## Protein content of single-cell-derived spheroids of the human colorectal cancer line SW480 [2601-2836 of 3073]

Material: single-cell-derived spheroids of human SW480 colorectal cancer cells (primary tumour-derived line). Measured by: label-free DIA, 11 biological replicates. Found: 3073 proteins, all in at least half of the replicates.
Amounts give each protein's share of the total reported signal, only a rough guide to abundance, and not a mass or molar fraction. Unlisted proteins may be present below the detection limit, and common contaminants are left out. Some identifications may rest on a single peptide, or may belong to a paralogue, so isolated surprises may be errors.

2601. MPP7, MAGUK p55 subfamily member 7 [15 ppm, detected in 6 of 11]
2602. TOR1AIP2, Torsin-1A-interacting protein 2 [15 ppm, detected in 7 of 11]
2603. ARID2, AT-rich interactive domain-containing protein 2 [15 ppm, detected in 10 of 11]
2604. MTX1, Metaxin-1 [15 ppm, detected in 6 of 11]
2605. RFC3, Replication factor C subunit 3 [15 ppm, detected in 9 of 11]
2606. ARFGEF2, Brefeldin A-inhibited guanine nucleotide-exchange protein 2 [15 ppm, detected in 8 of 11]
2607. MRPS35, Small ribosomal subunit protein mS35 [15 ppm, detected in 10 of 11]
2608. LIG1, DNA ligase 1 [15 ppm, detected in 7 of 11]
2609. KIF2C, Kinesin-like protein KIF2C [15 ppm, detected in 6 of 11]
2610. EIF4G3, Eukaryotic translation initiation factor 4 gamma 3 [15 ppm, detected in 8 of 11]
2611. MRPS30, Large ribosomal subunit protein mL65 [15 ppm]
2612. SH3BGRL2, SH3 domain-binding glutamic acid-rich-like protein 2 [15 ppm, detected in 8 of 11]
2613. EP300, Histone acetyltransferase p300 [15 ppm, detected in 6 of 11]
2614. COASY, Bifunctional coenzyme A synthase [15 ppm, detected in 7 of 11]
2615. DHCR24, Delta(24)-sterol reductase [15 ppm, detected in 8 of 11]
2616. RTKN, Rhotekin [15 ppm, detected in 8 of 11]
2617. COG4, Conserved oligomeric Golgi complex subunit 4 [15 ppm, detected in 9 of 11]
2618. MLST8, Target of rapamycin complex subunit LST8 [15 ppm]
2619. TXNRD2, Thioredoxin reductase 2, mitochondrial [15 ppm]
2620. BAG5, BAG family molecular chaperone regulator 5 [15 ppm, detected in 10 of 11]
2621. DNAJC11, DnaJ homolog subfamily C member 11 [15 ppm, detected in 9 of 11]
2622. NOC2L, Nucleolar complex protein 2 homolog [15 ppm, detected in 8 of 11]
2623. CTR9, RNA polymerase-associated protein CTR9 homolog [15 ppm, detected in 8 of 11]
2624. WDR44, WD repeat-containing protein 44 [15 ppm, detected in 8 of 11]
2625. ATPAF1, ATP synthase mitochondrial F1 complex assembly factor 1 [15 ppm, detected in 9 of 11]
2626. POLRMT, DNA-directed RNA polymerase, mitochondrial [15 ppm, detected in 6 of 11]
2627. BCAR1, Breast cancer anti-estrogen resistance protein 1 [15 ppm, detected in 7 of 11]
2628. NAGK, N-acetyl-D-glucosamine kinase [14 ppm, detected in 9 of 11]
2629. UTP6, U3 small nucleolar RNA-associated protein 6 homolog [14 ppm, detected in 9 of 11]
2630. DHRS4, Dehydrogenase/reductase SDR family member 4 [14 ppm, detected in 7 of 11]
2631. NFU1, NFU1 iron-sulfur cluster scaffold homolog, mitochondrial [14 ppm, detected in 7 of 11]
2632. MYO1C, Unconventional myosin-Ic [14 ppm, detected in 7 of 11]
2633. CHEK1, Serine/threonine-protein kinase Chk1 [14 ppm, detected in 10 of 11]
2634. RANGRF, Ran guanine nucleotide release factor [14 ppm, detected in 8 of 11]
2635. RWDD1, RWD domain-containing protein 1 [14 ppm, detected in 9 of 11]
2636. NBDY, Negative regulator of P-body association [14 ppm]
2637. DCTN5, Dynactin subunit 5 [14 ppm, detected in 10 of 11]
2638. NUBP1, Cytosolic Fe-S cluster assembly factor NUBP1 [14 ppm, detected in 6 of 11]
2639. EIF1B, Eukaryotic translation initiation factor 1b [14 ppm, detected in 7 of 11]
2640. TPM2, Tropomyosin beta chain [14 ppm, detected in 7 of 11]
2641. ZC3H4, Zinc finger CCCH domain-containing protein 4 [14 ppm, detected in 8 of 11]
2642. TMEM43, Transmembrane protein 43 [14 ppm, detected in 7 of 11]
2643. TRIO, Triple functional domain protein [14 ppm, detected in 7 of 11]
2644. SLX4, Structure-specific endonuclease subunit SLX4 [14 ppm, detected in 6 of 11]
2645. STK39, STE20/SPS1-related proline-alanine-rich protein kinase [14 ppm, detected in 7 of 11]
2646. SRRM1, Serine/arginine repetitive matrix protein 1 [14 ppm, detected in 7 of 11]
2647. SELENOO, Protein adenylyltransferase SelO, mitochondrial [14 ppm, detected in 8 of 11]
2648. SEC16A, Protein transport protein Sec16A [14 ppm, detected in 8 of 11]
2649. ATM, Serine-protein kinase ATM [14 ppm, detected in 6 of 11]
2650. WRAP53, Telomerase Cajal body protein 1 [14 ppm, detected in 8 of 11]
2651. RAB21, Ras-related protein Rab-21 [14 ppm, detected in 7 of 11]
2652. PRPS1, Ribose-phosphate pyrophosphokinase 1 [14 ppm, detected in 6 of 11]
2653. MOCS2, Molybdopterin synthase catalytic subunit [14 ppm, detected in 7 of 11]
2654. MME, Neprilysin [14 ppm, detected in 7 of 11]
2655. RAB11FIP1, Rab11 family-interacting protein 1 [14 ppm, detected in 7 of 11]
2656. ALG5, Dolichyl-phosphate beta-glucosyltransferase [14 ppm, detected in 7 of 11]
2657. CLASP1, CLIP-associating protein 1 [14 ppm, detected in 8 of 11]
2658. NKRF, NF-kappa-B-repressing factor [14 ppm, detected in 7 of 11]
2659. SAP30, Histone deacetylase complex subunit SAP30 [14 ppm, detected in 6 of 11]
2660. DPP9, Dipeptidyl peptidase 9 [13 ppm, detected in 9 of 11]
2661. BRAT1, Integrator complex assembly factor BRAT1 [13 ppm, detected in 9 of 11]
2662. MRPS26, Small ribosomal subunit protein mS26 [13 ppm, detected in 8 of 11]
2663. TCOF1, Treacle protein [13 ppm, detected in 7 of 11]
2664. TOM1, Target of Myb1 membrane trafficking protein [13 ppm, detected in 8 of 11]
2665. TMEM205, Transmembrane protein 205 [13 ppm, detected in 7 of 11]
2666. FBXO2, F-box only protein 2 [13 ppm, detected in 9 of 11]
2667. RABEP1, Rab GTPase-binding effector protein 1 [13 ppm, detected in 9 of 11]
2668. COQ9, Ubiquinone biosynthesis protein COQ9, mitochondrial [13 ppm, detected in 8 of 11]
2669. NDUFA7, NADH dehydrogenase [ubiquinone] 1 alpha subcomplex subunit 7 [13 ppm, detected in 10 of 11]
2670. ATRX, Transcriptional regulator ATRX [13 ppm, detected in 7 of 11]
2671. RIF1, Telomere-associated protein RIF1 [13 ppm, detected in 7 of 11]
2672. ENDOG, Endonuclease G, mitochondrial [13 ppm, detected in 7 of 11]
2673. NTMT1, N-terminal Xaa-Pro-Lys N-methyltransferase 1 [13 ppm, detected in 9 of 11]
2674. ARHGEF7, Rho guanine nucleotide exchange factor 7 [13 ppm, detected in 10 of 11]
2675. ICOSLG, ICOS ligand [13 ppm]
2676. SCCPDH, Saccharopine dehydrogenase-like oxidoreductase [13 ppm, detected in 9 of 11]
2677. MRPL37, Large ribosomal subunit protein mL37 [13 ppm, detected in 6 of 11]
2678. MTCL1, Microtubule cross-linking factor 1 [13 ppm, detected in 7 of 11]
2679. SBDS, Ribosome maturation protein SBDS [13 ppm, detected in 10 of 11]
2680. ZC3H18, Zinc finger CCCH domain-containing protein 18 [13 ppm, detected in 6 of 11]
2681. SEL1L, Protein sel-1 homolog 1 [13 ppm, detected in 7 of 11]
2682. HECTD3, E3 ubiquitin-protein ligase HECTD3 [13 ppm, detected in 7 of 11]
2683. REXO2, Oligoribonuclease, mitochondrial [13 ppm, detected in 9 of 11]
2684. RAB3GAP1, Rab3 GTPase-activating protein catalytic subunit [13 ppm, detected in 7 of 11]
2685. EIF2B1, Translation initiation factor eIF2B subunit alpha [13 ppm, detected in 10 of 11]
2686. PHF14, PHD finger protein 14 [13 ppm, detected in 7 of 11]
2687. PKN1, Serine/threonine-protein kinase N1 [13 ppm, detected in 10 of 11]
2688. GCC2, GRIP and coiled-coil domain-containing protein 2 [13 ppm, detected in 9 of 11]
2689. GPKOW, G-patch domain and KOW motifs-containing protein [13 ppm, detected in 9 of 11]
2690. SCARB2, Lysosome membrane protein 2 [13 ppm, detected in 7 of 11]
2691. POLR2G, DNA-directed RNA polymerase II subunit RPB7 [13 ppm, detected in 7 of 11]
2692. AP2S1, AP-2 complex subunit sigma [13 ppm, detected in 7 of 11]
2693. FXR2, RNA-binding protein FXR2 [12 ppm, detected in 6 of 11]
2694. RBM42, RNA-binding protein 42 [12 ppm, detected in 10 of 11]
2695. PAPOLA, Poly(A) polymerase alpha [12 ppm, detected in 10 of 11]
2696. RBM34, RNA-binding protein 34 [12 ppm, detected in 8 of 11]
2697. PSMG4, Proteasome assembly chaperone 4 [12 ppm, detected in 8 of 11]
2698. ARHGEF16, Rho guanine nucleotide exchange factor 16 [12 ppm, detected in 9 of 11]
2699. UXT, Protein UXT [12 ppm, detected in 10 of 11]
2700. DCP1A, mRNA-decapping enzyme 1A [12 ppm, detected in 8 of 11]
2701. SORBS2, Sorbin and SH3 domain-containing protein 2 [12 ppm, detected in 7 of 11]
2702. EFNB2, Ephrin-B2 [12 ppm, detected in 8 of 11]
2703. NSUN5, 28S rRNA (cytosine-C(5))-methyltransferase [12 ppm, detected in 10 of 11]
2704. SLK, STE20-like serine/threonine-protein kinase [12 ppm, detected in 9 of 11]
2705. MACF1, Microtubule-actin cross-linking factor 1, isoforms 1/2/3/4/5 [12 ppm, detected in 8 of 11]
2706. COPS9, COP9 signalosome complex subunit 9 [12 ppm]
2707. PIK3R4, Phosphoinositide 3-kinase regulatory subunit 4 [12 ppm, detected in 9 of 11]
2708. AGTRAP, Type-1 angiotensin II receptor-associated protein [12 ppm, detected in 7 of 11]
2709. SRXN1, Sulfiredoxin-1 [12 ppm]
2710. DIDO1, Death-inducer obliterator 1 [12 ppm, detected in 7 of 11]
2711. ADPGK, ADP-dependent glucokinase [12 ppm, detected in 9 of 11]
2712. CAMSAP3, Calmodulin-regulated spectrin-associated protein 3 [12 ppm, detected in 8 of 11]
2713. CFDP1, Craniofacial development protein 1 [12 ppm, detected in 7 of 11]
2714. MRPS34, Small ribosomal subunit protein mS34 [12 ppm, detected in 7 of 11]
2715. DNPEP, Aspartyl aminopeptidase [12 ppm, detected in 8 of 11]
2716. GATAD2A, Transcriptional repressor p66-alpha [12 ppm, detected in 6 of 11]
2717. EMSY, BRCA2-interacting transcriptional repressor EMSY [12 ppm]
2718. RPE, Ribulose-phosphate 3-epimerase [12 ppm, detected in 7 of 11]
2719. DDX54, ATP-dependent RNA helicase DDX54 [12 ppm, detected in 7 of 11]
2720. STARD10, START domain-containing protein 10 [12 ppm, detected in 6 of 11]
2721. LZTFL1, Leucine zipper transcription factor-like protein 1 [12 ppm, detected in 6 of 11]
2722. DMAC2L, ATP synthase subunit s, mitochondrial [12 ppm, detected in 8 of 11]
2723. STXBP1, Syntaxin-binding protein 1 [12 ppm, detected in 6 of 11]
2724. AUP1, Lipid droplet-regulating VLDL assembly factor AUP1 [12 ppm, detected in 8 of 11]
2725. COLGALT1, Procollagen galactosyltransferase 1 [12 ppm, detected in 9 of 11]
2726. FRG1, Protein FRG1 [12 ppm, detected in 6 of 11]
2727. PDZK1, Na(+)/H(+) exchange regulatory cofactor NHE-RF3 [12 ppm, detected in 8 of 11]
2728. FAM98A, Protein FAM98A [12 ppm, detected in 6 of 11]
2729. GMPPA, Mannose-1-phosphate guanylyltransferase regulatory subunit alpha [12 ppm, detected in 10 of 11]
2730. FLOT1, Flotillin-1 [12 ppm, detected in 9 of 11]
2731. NELFB, Negative elongation factor B [12 ppm]
2732. GATC, Glutamyl-tRNA(Gln) amidotransferase subunit C, mitochondrial [12 ppm, detected in 7 of 11]
2733. ZW10, Centromere/kinetochore protein zw10 homolog [12 ppm, detected in 8 of 11]
2734. GSTT1, Glutathione S-transferase theta-1 [12 ppm, detected in 6 of 11]
2735. PACSIN3, Protein kinase C and casein kinase substrate in neurons protein 3 [12 ppm, detected in 6 of 11]
2736. PTPN12, Tyrosine-protein phosphatase non-receptor type 12 [12 ppm, detected in 7 of 11]
2737. UTP4, U3 small nucleolar RNA-associated protein 4 homolog [12 ppm, detected in 6 of 11]
2738. CTBP2, C-terminal-binding protein 2 [12 ppm, detected in 6 of 11]
2739. TFB1M, Dimethyladenosine transferase 1, mitochondrial [12 ppm, detected in 8 of 11]
2740. IPO8, Importin-8 [12 ppm, detected in 7 of 11]
2741. SPINT2, Kunitz-type protease inhibitor 2 [12 ppm, detected in 8 of 11]
2742. DPH2, 2-(3-amino-3-carboxypropyl)histidine synthase subunit 2 [12 ppm, detected in 10 of 11]
2743. MRPL30, Large ribosomal subunit protein uL30m [11 ppm, detected in 10 of 11]
2744. MRPL47, Large ribosomal subunit protein uL29m [11 ppm, detected in 8 of 11]
2745. RBM27, RNA-binding protein 27 [11 ppm, detected in 9 of 11]
2746. ERBIN, Erbin [11 ppm, detected in 6 of 11]
2747. GHDC, GH3 domain-containing protein [11 ppm, detected in 8 of 11]
2748. ARHGEF5, Rho guanine nucleotide exchange factor 5 [11 ppm, detected in 7 of 11]
2749. SLC4A1AP, Kanadaptin [11 ppm, detected in 7 of 11]
2750. DYNLT3, Dynein light chain Tctex-type 3 [11 ppm, detected in 7 of 11]
2751. VAMP3, Vesicle-associated membrane protein 3 [11 ppm, detected in 7 of 11]
2752. CLIC3, Chloride intracellular channel protein 3 [11 ppm, detected in 8 of 11]
2753. RPP25, Ribonuclease P protein subunit p25 [11 ppm, detected in 8 of 11]
2754. PARG, Poly(ADP-ribose) glycohydrolase [11 ppm, detected in 8 of 11]
2755. UQCRH, Cytochrome b-c1 complex subunit 6, mitochondrial [11 ppm, detected in 6 of 11]
2756. EXOSC3, Exosome complex component RRP40 [11 ppm, detected in 8 of 11]
2757. TARBP1, tRNA (guanosine(18)-2'-O)-methyltransferase TARBP1 [11 ppm, detected in 8 of 11]
2758. UQCC1, Ubiquinol-cytochrome c reductase complex assembly factor 1 [11 ppm, detected in 8 of 11]
2759. CCDC134, Coiled-coil domain-containing protein 134 [11 ppm, detected in 6 of 11]
2760. DMAP1, DNA methyltransferase 1-associated protein 1 [11 ppm, detected in 9 of 11]
2761. MRPL9, Large ribosomal subunit protein bL9m [11 ppm, detected in 10 of 11]
2762. GEMIN4, Gem-associated protein 4 [11 ppm, detected in 10 of 11]
2763. UBXN4, UBX domain-containing protein 4 [11 ppm, detected in 6 of 11]
2764. QTRT1, Queuine tRNA-ribosyltransferase catalytic subunit 1 [11 ppm, detected in 10 of 11]
2765. HAGH, Hydroxyacylglutathione hydrolase, mitochondrial [11 ppm]
2766. WASHC5, WASH complex subunit 5 [11 ppm, detected in 8 of 11]
2767. ETHE1, Persulfide dioxygenase ETHE1, mitochondrial [11 ppm, detected in 6 of 11]
2768. PRP4K, Serine/threonine-protein kinase PRP4 homolog [11 ppm, detected in 6 of 11]
2769. IFT25, Intraflagellar transport protein 25 homolog [11 ppm, detected in 7 of 11]
2770. TTI1, TELO2-interacting protein 1 homolog [11 ppm, detected in 9 of 11]
2771. QRICH1, Transcriptional regulator QRICH1 [11 ppm, detected in 8 of 11]
2772. CLN5, Bis(monoacylglycero)phosphate synthase CLN5 [11 ppm, detected in 8 of 11]
2773. RETSAT, All-trans-retinol 13,14-reductase [11 ppm, detected in 9 of 11]
2774. PCID2, PCI domain-containing protein 2 [11 ppm, detected in 7 of 11]
2775. MTOR, Serine/threonine-protein kinase mTOR [11 ppm, detected in 8 of 11]
2776. GPN1, GPN-loop GTPase 1 [11 ppm, detected in 10 of 11]
2777. E2F4, Transcription factor E2F4 [11 ppm, detected in 6 of 11]
2778. PNO1, RNA-binding protein PNO1 [10 ppm, detected in 8 of 11]
2779. MRPL10, Large ribosomal subunit protein uL10m [10 ppm, detected in 8 of 11]
2780. ABCC2, ATP-binding cassette sub-family C member 2 [10 ppm, detected in 8 of 11]
2781. MRPL2, Large ribosomal subunit protein uL2m [10 ppm, detected in 6 of 11]
2782. MNAT1, CDK-activating kinase assembly factor MAT1 [10 ppm, detected in 8 of 11]
2783. PELO, Protein pelota homolog [10 ppm, detected in 7 of 11]
2784. ADGRE5, Adhesion G protein-coupled receptor E5 [10 ppm, detected in 6 of 11]
2785. NUDT15, Nucleotide triphosphate diphosphatase NUDT15 [10 ppm, detected in 6 of 11]
2786. GEMIN2, Gem-associated protein 2 [10 ppm, detected in 10 of 11]
2787. MIER1, Mesoderm induction early response protein 1 [10 ppm, detected in 8 of 11]
2788. CLYBL, Citramalyl-CoA lyase, mitochondrial [10 ppm, detected in 6 of 11]
2789. ISY1, Pre-mRNA-splicing factor ISY1 homolog [10 ppm, detected in 6 of 11]
2790. ADGRG1, Adhesion G-protein coupled receptor G1 [10 ppm, detected in 10 of 11]
2791. GTF2H2/GTF2H2C, General transcription factor IIH subunit 2 [10 ppm, detected in 9 of 11]
2792. EIF2D, Eukaryotic translation initiation factor 2D [10 ppm, detected in 7 of 11]
2793. GINS4, DNA replication complex GINS protein SLD5 [10 ppm, detected in 10 of 11]
2794. PNPLA6, Patatin-like phospholipase domain-containing protein 6 [10 ppm, detected in 7 of 11]
2795. ZMYND8, MYND-type zinc finger-containing chromatin reader ZMYND8 [10 ppm, detected in 7 of 11]
2796. PPP4R2, Serine/threonine-protein phosphatase 4 regulatory subunit 2 [10 ppm, detected in 8 of 11]
2797. PITRM1, Presequence protease, mitochondrial [10 ppm, detected in 9 of 11]
2798. UBQLN4, Ubiquilin-4 [10 ppm, detected in 6 of 11]
2799. HYPK, Huntingtin-interacting protein K [10 ppm]
2800. ATG7, Ubiquitin-like modifier-activating enzyme ATG7 [9.9 ppm, detected in 6 of 11]
2801. DERL2, Derlin-2 [9.9 ppm, detected in 9 of 11]
2802. ALDH6A1, Methylmalonate-semialdehyde/malonate-semialdehyde dehydrogenase [acylating], mitochondrial [9.9 ppm, detected in 6 of 11]
2803. LYRM7, Complex III assembly factor LYRM7 [9.9 ppm, detected in 6 of 11]
2804. PGM2L1, Glucose 1,6-bisphosphate synthase [9.9 ppm, detected in 8 of 11]
2805. DAP, Death-associated protein 1 [9.9 ppm, detected in 10 of 11]
2806. WDR82, WD repeat-containing protein 82 [9.8 ppm, detected in 6 of 11]
2807. CDKN2AIP, CDKN2A-interacting protein [9.8 ppm, detected in 7 of 11]
2808. IRF2BP1, Interferon regulatory factor 2-binding protein 1 [9.8 ppm, detected in 9 of 11]
2809. THOC5, THO complex subunit 5 [9.8 ppm, detected in 8 of 11]
2810. RAD9A, Cell cycle checkpoint control protein RAD9A [9.8 ppm, detected in 8 of 11]
2811. SACM1L, Phosphatidylinositol-3-phosphatase SAC1 [9.7 ppm, detected in 7 of 11]
2812. ADNP, Activity-dependent neuroprotector homeobox protein [9.7 ppm, detected in 8 of 11]
2813. NUP188, Nucleoporin NUP188 [9.7 ppm, detected in 10 of 11]
2814. DTD1, D-aminoacyl-tRNA deacylase 1 [9.7 ppm, detected in 6 of 11]
2815. ANAPC1, Anaphase-promoting complex subunit 1 [9.7 ppm, detected in 8 of 11]
2816. ABHD12, Lysophosphatidylserine lipase ABHD12 [9.7 ppm, detected in 7 of 11]
2817. NOL6, Nucleolar protein 6 [9.7 ppm, detected in 8 of 11]
2818. STX8, Syntaxin-8 [9.7 ppm, detected in 7 of 11]
2819. AKT1, RAC-alpha serine/threonine-protein kinase [9.6 ppm, detected in 9 of 11]
2820. AP1S1, AP-1 complex subunit sigma-1A [9.6 ppm, detected in 6 of 11]
2821. PPWD1, Peptidylprolyl isomerase domain and WD repeat-containing protein 1 [9.6 ppm, detected in 6 of 11]
2822. MAP2K3, Dual specificity mitogen-activated protein kinase kinase 3 [9.6 ppm]
2823. SERPINA10, Protein Z-dependent protease inhibitor [9.6 ppm, detected in 10 of 11]
2824. EPB41, Protein 4.1 [9.4 ppm, detected in 6 of 11]
2825. ARPIN, Arpin [9.4 ppm, detected in 7 of 11]
2826. PRKCA, Protein kinase C alpha type [9.4 ppm, detected in 6 of 11]
2827. CD81, CD81 antigen [9.4 ppm, detected in 8 of 11]
2828. STK26, Serine/threonine-protein kinase 26 [9.3 ppm, detected in 9 of 11]
2829. SLC25A25/SLC25A23, Mitochondrial adenyl nucleotide antiporter SLC25A25 [9.3 ppm, detected in 10 of 11]
2830. TSPYL1, Testis-specific Y-encoded-like protein 1 [9.2 ppm, detected in 6 of 11]
2831. SCAMP2, Secretory carrier-associated membrane protein 2 [9.2 ppm, detected in 9 of 11]
2832. L1RE1, LINE-1 retrotransposable element ORF1 protein [9.2 ppm, detected in 6 of 11]
2833. CNOT3, CCR4-NOT transcription complex subunit 3 [9.2 ppm, detected in 6 of 11]
2834. MRPL3, Large ribosomal subunit protein uL3m [9.2 ppm, detected in 6 of 11]
2835. GSTZ1, Maleylacetoacetate isomerase [9.2 ppm, detected in 6 of 11]
2836. MICU2, Calcium uptake protein 2, mitochondrial [9.2 ppm, detected in 7 of 11]